AP complex subunit sigma (AP2S1), Macaca fascicularis

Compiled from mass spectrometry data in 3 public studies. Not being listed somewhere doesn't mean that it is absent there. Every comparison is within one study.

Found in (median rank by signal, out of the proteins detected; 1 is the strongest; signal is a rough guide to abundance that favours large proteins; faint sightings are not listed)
• cerebral cortex: no. 580 of 5300 (1 study)
• spinal cord: no. 1100 of 5200 (1 study)
• liver: no. 1600 of 4300 (1 study)

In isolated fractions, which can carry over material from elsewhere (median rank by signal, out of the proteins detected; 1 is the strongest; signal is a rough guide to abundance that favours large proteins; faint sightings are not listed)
• cerebral cortex, synaptosomes: no. 820 of 7900 (1 study)